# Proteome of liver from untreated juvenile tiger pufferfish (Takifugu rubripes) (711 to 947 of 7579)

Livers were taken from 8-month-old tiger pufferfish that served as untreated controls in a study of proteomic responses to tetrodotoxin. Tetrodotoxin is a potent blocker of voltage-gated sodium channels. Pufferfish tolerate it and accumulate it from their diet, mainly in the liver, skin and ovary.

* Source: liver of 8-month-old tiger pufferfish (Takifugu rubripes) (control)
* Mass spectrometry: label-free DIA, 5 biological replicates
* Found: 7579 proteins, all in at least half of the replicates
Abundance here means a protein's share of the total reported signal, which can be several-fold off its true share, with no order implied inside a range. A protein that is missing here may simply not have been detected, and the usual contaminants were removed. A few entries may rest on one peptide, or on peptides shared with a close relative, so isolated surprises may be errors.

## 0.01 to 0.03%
* A0A3B5JX18 RAB6A, member RAS oncogene family
* A0A3B5JYA9 Cytochrome P450, family 46, subfamily A, polypeptide 1, tandem duplicate 4
* A0A3B5K7J3 2-oxoadipate dehydrogenase complex component E1
* A0A3B5KEN3 UDP-glucuronosyltransferase
* A0A3B5KF21 Si:dkey-85k7.11
* A0A3B5KHP6 KH domain containing, RNA binding, signal transduction associated 1a
* A0A3B5KK38 T-complex protein 1 subunit gamma
* A0A3B5KLB2 Pterin-4-alpha-carbinolamine dehydratase
* A0A674MA89 ATP-binding cassette, sub-family D (ALD), member 3a
* A0A674MAJ1 Pyruvate dehydrogenase E1 component subunit alpha
* A0A674MBW2 Hypoxanthine phosphoribosyltransferase
* A0A674MC70 Heat shock protein 4b
* A0A674MD97 Fatty acid synthase
* A0A674MEK5 Annexin
* A0A674MFT1 Proteasome 26S subunit, ATPase 6
* A0A674MHH4 Plastin-3
* A0A674MJ92 Enoyl CoA hydratase 1, peroxisomal
* A0A674MKB2 Glycine cleavage system H protein
* A0A674MQ23 Methylmalonyl-CoA mutase, mitochondrial
* A0A674MXW6 peptidylprolyl isomerase
* A0A674N1X1 Membrane-organizing extension spike protein
* A0A674N3P4 3'-phosphoadenosine 5'-phosphosulfate synthase 2a
* A0A674N7K4 Pre-mRNA-processing factor 19
* A0A674N8S1 Short-chain specific acyl-CoA dehydrogenase, mitochondrial
* A0A674N9E6 Metavinculin
* A0A674NAS1 DnaJ heat shock protein family (Hsp40) member A2a
* A0A674NC28 Adenosylhomocysteinase like 2b
* A0A674NC88 Pyruvate dehydrogenase E1 component subunit alpha
* A0A674NKC0 Sushi domain-containing protein
* A0A674NML7 Malate dehydrogenase, mitochondrial
* A0A674NR34 Signal peptidase complex subunit 2
* A0A674NVU5 Basic leucine zipper and W2 domains 1b
* A0A674NW46 Actin-related protein 2/3 complex subunit 4
* A0A674P3T2 methenyltetrahydrofolate cyclohydrolase
* A0A674P4M0 Ig-like domain-containing protein
* A0A674PJW9 Saccharopine dehydrogenase-like oxidoreductase
* AARS Alanine--tRNA ligase
* ALDH18A1 Delta-1-pyrroline-5-carboxylate synthase
* aldh9a1b Aldehyde dehydrogenase 9 family, member A1b
* aox1 Aldehyde oxidase 1
* ap1b1 AP complex subunit beta
* arpc3 Actin related protein 2/3 complex subunit 3
* ARPC5 Actin-related protein 2/3 complex subunit 5
* atp2a2 Calcium-transporting ATPase
* atp5f1e ATP synthase F1 subunit epsilon
* atp5md ATP synthase membrane subunit K, mitochondrial
* bcap31 Endoplasmic reticulum transmembrane protein
* blmh Bleomycin hydrolase
* bsg Basigin
* c15h11orf54 Chromosome 15 C11orf54 homolog
* CAPN5 Calpain 5
* capzb F-actin-capping protein subunit beta
* cct4 T-complex protein 1 subunit delta
* cct6a T-complex protein 1 subunit zeta
* cct8 T-complex protein 1 subunit theta
* CHDH Choline dehydrogenase
* ckap4 Cytoskeleton-associated protein 4
* cndp2 Cytosolic non-specific dipeptidase
* cnp 2',3'-cyclic-nucleotide 3'-phosphodiesterase
* cotl1 Coactosin like F-actin binding protein 1
* cpne3 Copine 3
* crot Carnitine O-octanoyltransferase
* ctnna1 Catenin alpha-1
* CTNND1 Catenin delta-1-like
* CTSD1 Cathepsin D
* dbt Dihydrolipoamide acetyltransferase component of pyruvate dehydrogenase complex
* dpep1 Dipeptidase
* eci1 Enoyl-CoA delta isomerase 1
* eftud2 116 kDa U5 small nuclear ribonucleoprotein component
* eif2s3 protein-synthesizing GTPase
* EIF3E Eukaryotic translation initiation factor 3 subunit E
* EIF3L Eukaryotic translation initiation factor 3 subunit L
* eif4a3 RNA helicase
* eif4h Eukaryotic translation initiation factor 4H
* eif5 Eukaryotic translation initiation factor 5
* enpep Aminopeptidase
* ephx1 Epoxide hydrolase
* F10 coagulation factor Xa
* FAHD2A Fumarylacetoacetate hydrolase domain-containing protein 2-like
* fkbp2 peptidylprolyl isomerase
* FLNB Filamin-B-like
* g6pd Glucose-6-phosphate 1-dehydrogenase
* G8G2J0 Eukaryotic translation initiation factor 2-alpha kinase 2
* gmppb mannose-1-phosphate guanylyltransferase
* gmps GMP synthase (glutamine-hydrolyzing)
* GPX4 Glutathione peroxidase
* gsr Glutathione reductase
* H2RRM0 Deoxynucleoside triphosphate triphosphohydrolase SAMHD1
* H2RSX7 Collagen, type XI, alpha 1a
* H2RYC9 G domain-containing protein
* H2T897 UDP-glucuronosyltransferase
* H2TPS0 Antithrombin III
* H2TSN9 Endoplasmic reticulum protein 44
* H2V0U9 UDP-glucuronosyltransferase
* hnrnpm Heterogeneous nuclear ribonucleoprotein M
* HNRNPUL1 Heterogeneous nuclear ribonucleoprotein U-like protein 1
* hsd17b14 Hydroxysteroid 17-beta dehydrogenase 14
* iars1 isoleucine--tRNA ligase
* kars1 Lysine--tRNA ligase
* lamp2 Lysosomal associated membrane protein 2
* larp1b La ribonucleoprotein 1B
* LOC101061350 Annexin
* LOC101061426 proton-translocating NAD(P)(+) transhydrogenase
* LOC101062528 Myosin light polypeptide 6-like
* LOC101062757 Membrane-organizing extension spike protein
* LOC101063377 Decorin
* LOC101064935 small monomeric GTPase
* LOC101065506 chitinase
* LOC101065652 Keratin, type I cytoskeletal 18-like
* LOC101066134 Magnesium transporter protein 1
* LOC101066282 Acidic leucine-rich nuclear phosphoprotein 32 family member
* LOC101066705 Cytochrome b-c1 complex subunit 2, mitochondrial-like
* LOC101066950 AP complex subunit beta
* LOC101066967 Amino acid transporter
* LOC101067360 Tetraspanin
* LOC101067487 Leucine-rich alpha-2-glycoprotein-like
* LOC101067620 NADH dehydrogenase [ubiquinone] flavoprotein 1, mitochondrial
* LOC101067934 Ras-related protein Rab-11A
* LOC101067991 Spermatogenesis-associated serine-rich protein 2-like
* LOC101068809 ADP-ribosylation factor 6
* LOC101068873 Synaptophysin
* LOC101069157 Proteasome subunit alpha type
* LOC101069214 Catenin beta-1
* LOC101069445 Protein NDRG1
* LOC101069523 Small ribosomal subunit protein uS10
* LOC101069714 Calnexin
* LOC101069736 HRas proto-oncogene, GTPase
* LOC101069939 Carboxylic ester hydrolase
* LOC101069969 proton-translocating NAD(P)(+) transhydrogenase
* LOC101070095 Annexin
* LOC101070983 14-3-3 protein beta/alpha-A-like
* LOC101071051 Nucleobindin-2-like
* LOC101071061 Calcium-transporting ATPase
* LOC101071398 Coagulation factor XIII A chain-like
* LOC101071455 EH domain-containing protein 3
* LOC101071828 Complement component c3b, tandem duplicate 2
* LOC101071896 7-dehydrocholesterol reductase
* LOC101072736 Ras-related protein Rab-18
* LOC101072777 ADP-ribosylation factor
* LOC101072838 Eukaryotic peptide chain release factor GTP-binding subunit
* LOC101073150 Proteasome subunit alpha type
* LOC101073160 Clathrin interactor 1-like
* LOC101073265 Aminopeptidase
* LOC101073513 Ferritin
* LOC101073661 Putative methyltransferase DDB_G0268948
* LOC101073669 Coatomer subunit zeta
* LOC101073924 Serine/arginine-rich splicing factor 3
* LOC101074452 Protein mago nashi homolog
* LOC101074598 Carnitine O-acetyltransferase
* LOC101075255 Succinate dehydrogenase [ubiquinone] iron-sulfur subunit, mitochondrial
* LOC101075259 SERPINE1 mRNA binding protein 1b
* LOC101075808 Receptor expression-enhancing protein
* LOC101076059 Heterogeneous nuclear ribonucleoprotein A/Ba
* LOC101076188 Soluble calcium-activated nucleotidase 1
* LOC101076253 ATPase inhibitor, mitochondrial
* LOC101076604 GDP-L-fucose synthase
* LOC101076640 Sulfurtransferase
* LOC101076989 Alpha-amylase
* LOC101077110 Sorting nexin-1-like
* LOC101077552 Elongation factor Tu
* LOC101077558 40S ribosomal protein S27
* LOC101077875 14-3-3 protein epsilon
* LOC101077959 NAD(P)(+)--arginine ADP-ribosyltransferase
* LOC101078303 RNA helicase
* LOC101078378 Plectin-like
* LOC101078603 RNA helicase
* LOC101078653 14-3-3 protein gamma-B
* LOC101079137 Serine/arginine-rich splicing factor 9-like
* LOC101079219 Sorting and assembly machinery component 50 homolog A
* LOC101079642 Wu:fj29h11
* LOC105417963 Interferon-induced protein 44-like
* LOC105418334 Septin
* LOC115246811 Keratin, type I cytoskeletal 18-like
* LOC115250409 Protein S100
* LOC445899 Pyruvate kinase
* mccc1 Methylcrotonoyl-CoA carboxylase 1
* MOV10 RNA helicase
* mpc2 Mitochondrial pyruvate carrier
* mtap S-methyl-5'-thioadenosine phosphorylase
* mthfs 5-formyltetrahydrofolate cyclo-ligase
* mydgf Myeloid derived growth factor
* ndufs4 NADH dehydrogenase [ubiquinone] iron-sulfur protein 4, mitochondrial
* nit2 omega-amidase
* nme3 Nucleoside diphosphate kinase
* oat Ornithine aminotransferase
* paics PurE domain-containing protein
* pbld Phenazine biosynthesis like protein domain containing
* pebp1 Phosphatidylethanolamine binding protein 1
* pepd Xaa-Pro dipeptidase
* pkm Pyruvate kinase
* PKR2 Double-stranded RNA activated kinase
* prdx5 Peroxiredoxin-5
* psma1 Proteasome subunit alpha type
* psma3 Proteasome subunit alpha type
* psma5 Proteasome subunit alpha type
* psmb1 Proteasome subunit beta
* psmb2 Proteasome subunit beta
* psmb6 Proteasome subunit beta
* psmc3 Proteasome 26S subunit, ATPase 3
* psmd1 26S proteasome non-ATPase regulatory subunit 1
* psmd13 26S proteasome non-ATPase regulatory subunit 13
* Q6IMN9 Angiotensinogen
* rab18 RAB18, member RAS oncogene family
* ranbp1 RAN binding protein 1
* rbm8a RNA-binding protein 8A
* rbp4 Retinol binding protein 4
* rgn Regucalcin
* rps15 Small ribosomal subunit protein uS19
* rps21 40S ribosomal protein S21
* sarnp SAP domain containing ribonucleoprotein
* sec23a Protein transport protein SEC23
* sephs3 selenide, water dikinase
* septin2 Septin-2B
* sh3bgrl3 SH3 domain-binding glutamic acid-rich-like protein 3
* slc2a2 Solute carrier family 2 member 2
* snrnp70 U1 small nuclear ribonucleoprotein 70 kDa
* sod1 Superoxide dismutase
* srp54 Signal recognition particle 54 kDa protein
* suclg1 Succinate--CoA ligase
* suox sulfite oxidase
* tcp1 T-complex protein 1 subunit alpha
* tecr very-long-chain enoyl-CoA reductase
* tfrc Transferrin receptor protein 1
* tln1 Talin 1
* tm9sf2 Transmembrane 9 superfamily member
* tomm70 Translocase of outer mitochondrial membrane 70
* TPM1-1 Tropomyosin1-1
* tspan36 Tetraspanin 36
* u2af2 Splicing factor U2AF subunit
* uggt1 UDP-glucose glycoprotein glucosyltransferase 1
* uso1 General vesicular transport factor p115
* usp5 Ubiquitin carboxyl-terminal hydrolase
* vars1 Valine--tRNA ligase
* vat1 Vesicle amine transport 1
* vps26b VPS26, retromer complex component A
* ybx1 Y-box binding protein 1
* zmpste24 CAAX prenyl protease